== Polar metabolites of colonic mucosa from naive conventional C57BL/6 mice ==

Colonic mucosa was scraped from unstressed adult male C57BL/6 mice raised with a normal gut microbiota. The scrapings were extracted with methanol and analysed by hydrophilic interaction chromatography with negative-ion mass spectrometry. This method favours small polar acids, sugars, sugar phosphates and nucleotide sugars.

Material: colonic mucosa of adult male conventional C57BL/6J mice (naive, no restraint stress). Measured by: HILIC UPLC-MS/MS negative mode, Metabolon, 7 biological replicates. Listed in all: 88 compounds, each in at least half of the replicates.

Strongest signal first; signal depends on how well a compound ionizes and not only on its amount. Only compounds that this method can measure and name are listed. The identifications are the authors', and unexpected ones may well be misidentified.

{"rank": 1, "metabolite": "Lactic acid", "detected in": "7/7"}
{"rank": 2, "metabolite": "myo-Inositol", "detected in": "7/7"}
{"rank": 3, "metabolite": "Threonic acid", "detected in": "7/7"}
{"rank": 4, "metabolite": "Uracil", "detected in": "7/7"}
{"rank": 5, "metabolite": "Fumaric acid", "detected in": "7/7"}
{"rank": 6, "metabolite": "Glyceric acid", "detected in": "7/7"}
{"rank": 7, "metabolite": "Glucose", "detected in": "7/7"}
{"rank": 8, "metabolite": "Gulonic acid (tentative)", "detected in": "7/7"}
{"rank": 9, "metabolite": "Glucose 6-phosphate", "detected in": "7/7"}
{"rank": 10, "metabolite": "N-Acetylneuraminic acid", "detected in": "7/7"}
{"rank": 11, "metabolite": "Glucosamine 6-phosphate", "detected in": "7/7"}
{"rank": 12, "metabolite": "Succinic acid", "detected in": "7/7"}
{"rank": 13, "metabolite": "Orotic acid", "detected in": "7/7"}
{"rank": 14, "metabolite": "Erythronic acid (tentative)", "detected in": "7/7"}
{"rank": 15, "metabolite": "Glucuronic acid", "detected in": "7/7"}
{"rank": 16, "metabolite": "Inositol 1-phosphate", "detected in": "7/7"}
{"rank": 17, "metabolite": "3-Hydroxybutyric acid", "detected in": "7/7"}
{"rank": 18, "metabolite": "Glutaric acid", "detected in": "7/7"}
{"rank": 19, "metabolite": "Ribulonic acid or Xylulonic acid or Lyxonic acid (tentative)", "detected in": "7/7"}
{"rank": 20, "metabolite": "Arabonic acid or Xylonic acid", "detected in": "7/7"}
{"rank": 21, "metabolite": "Allantoin", "detected in": "7/7"}
{"rank": 22, "metabolite": "N-Acetylalanine", "detected in": "7/7"}
{"rank": 23, "metabolite": "2-Oxoglutaric acid", "detected in": "7/7"}
{"rank": 24, "metabolite": "Mannose 6-phosphate", "detected in": "7/7"}
{"rank": 25, "metabolite": "Acetylphosphate", "detected in": "7/7"}
{"rank": 26, "metabolite": "Ethylmalonic acid", "detected in": "7/7"}
{"rank": 27, "metabolite": "Mannose", "detected in": "7/7"}
{"rank": 28, "metabolite": "Methylsuccinic acid", "detected in": "7/7"}
{"rank": 29, "metabolite": "Galactonic acid", "detected in": "7/7"}
{"rank": 30, "metabolite": "Sedoheptulose", "detected in": "7/7"}
{"rank": 31, "metabolite": "Fructose", "detected in": "7/7"}
{"rank": 32, "metabolite": "Methylmalonic acid", "detected in": "7/7"}
{"rank": 33, "metabolite": "2,4-Dihydroxybutyric acid", "detected in": "7/7"}
{"rank": 34, "metabolite": "Orotidine", "detected in": "7/7"}
{"rank": 35, "metabolite": "Galactose 6-phosphate", "detected in": "7/7"}
{"rank": 36, "metabolite": "Ribose", "detected in": "7/7"}
{"rank": 37, "metabolite": "2-O-Methylascorbic acid", "detected in": "7/7"}
{"rank": 38, "metabolite": "Xylose", "detected in": "7/7"}
{"rank": 39, "metabolite": "Gluconic acid", "detected in": "7/7"}
{"rank": 40, "metabolite": "3-Hydroxyisobutyric acid", "detected in": "7/7"}
{"rank": 41, "metabolite": "2-Hydroxybutyric acid or 2-Hydroxyisobutyric acid", "detected in": "7/7"}
{"rank": 42, "metabolite": "N-Acetylglucosamine 6-phosphate", "detected in": "7/7"}
{"rank": 43, "metabolite": "Tricarballylic acid", "detected in": "7/7"}
{"rank": 44, "metabolite": "2-Hydroxyisovaleric acid", "detected in": "7/7"}
{"rank": 45, "metabolite": "Galactose 1-phosphate", "detected in": "7/7"}
{"rank": 46, "metabolite": "3,4-Dihydroxybutyric acid", "detected in": "7/7"}
{"rank": 47, "metabolite": "Ribonic acid", "detected in": "7/7"}
{"rank": 48, "metabolite": "Arabinose", "detected in": "6/7"}
{"rank": 49, "metabolite": "Arabitol or Xylitol", "detected in": "7/7"}
{"rank": 50, "metabolite": "2,3-Dihydroxybutyric acid", "detected in": "7/7"}
{"rank": 51, "metabolite": "CDP-choline", "detected in": "7/7"}
{"rank": 52, "metabolite": "CDP-ethanolamine", "detected in": "7/7"}
{"rank": 53, "metabolite": "Pyruvic acid", "detected in": "7/7"}
{"rank": 54, "metabolite": "Ascorbic acid 3-sulfate (tentative)", "detected in": "7/7"}
{"rank": 55, "metabolite": "UDP-glucose", "detected in": "7/7"}
{"rank": 56, "metabolite": "Maltose", "detected in": "7/7"}
{"rank": 57, "metabolite": "N2-Acetyllysine", "detected in": "7/7"}
{"rank": 58, "metabolite": "chiro-Inositol", "detected in": "7/7"}
{"rank": 59, "metabolite": "CMP-N-acetylneuraminic acid", "detected in": "7/7"}
{"rank": 60, "metabolite": "Mannonic acid (tentative)", "detected in": "7/7"}
{"rank": 61, "metabolite": "N6-Acetyllysine", "detected in": "7/7"}
{"rank": 62, "metabolite": "3-Hydroxyisovaleric acid", "detected in": "7/7"}
{"rank": 63, "metabolite": "Mannitol or Sorbitol", "detected in": "7/7"}
{"rank": 64, "metabolite": "Ribulose or Xylulose", "detected in": "7/7"}
{"rank": 65, "metabolite": "N-Glycolylneuraminic acid", "detected in": "7/7"}
{"rank": 66, "metabolite": "2-Isopropylmalic acid", "detected in": "7/7"}
{"rank": 67, "metabolite": "2,3-Dihydroxyisovaleric acid", "detected in": "7/7"}
{"rank": 68, "metabolite": "Salicylic acid", "detected in": "7/7"}
{"rank": 69, "metabolite": "Cysteic acid", "detected in": "7/7"}
{"rank": 70, "metabolite": "3-Methyl-2-oxobutanoic acid", "detected in": "6/7"}
{"rank": 71, "metabolite": "N-Acetylglucosamine 1-phosphate", "detected in": "7/7"}
{"rank": 72, "metabolite": "3-Hydroxyadipic acid (tentative)", "detected in": "7/7"}
{"rank": 73, "metabolite": "Quinic acid", "detected in": "7/7"}
{"rank": 74, "metabolite": "trans-4-Hydroxycrotonic acid", "detected in": "7/7"}
{"rank": 75, "metabolite": "Homoserine", "detected in": "6/7"}
{"rank": 76, "metabolite": "Mevalonic acid", "detected in": "7/7"}
{"rank": 77, "metabolite": "Maleic acid", "detected in": "7/7"}
{"rank": 78, "metabolite": "Citraconic acid or Glutaconic acid", "detected in": "7/7"}
{"rank": 79, "metabolite": "UDP-galactose", "detected in": "7/7"}
{"rank": 80, "metabolite": "PG 18:0/18:1", "detected in": "6/7"}
{"rank": 81, "metabolite": "Galactitol", "detected in": "7/7"}
{"rank": 82, "metabolite": "3-Hydroxyarachidic acid (tentative)", "detected in": "6/7"}
{"rank": 83, "metabolite": "N-Formylanthranilic acid", "detected in": "7/7"}
{"rank": 84, "metabolite": "alpha-Ketoglutaramate (tentative)", "detected in": "7/7"}
{"rank": 85, "metabolite": "S-Sulfocysteine", "detected in": "4/7"}
{"rank": 86, "metabolite": "Ribitol", "detected in": "7/7"}
{"rank": 87, "metabolite": "Dihydroorotic acid", "detected in": "7/7"}
{"rank": 88, "metabolite": "UDP-N-acetylglucosamine or UDP-N-acetylgalactosamine", "detected in": "4/7"}

Lactate, myo-inositol, threonate and uracil lead the list, followed by central-carbon intermediates such as fumarate, glycerate, glucose and glucose 6-phosphate. Sialic acid (N-acetylneuraminic acid) and glucosamine 6-phosphate are also prominent, in line with mucin glycosylation in the colonic epithelium.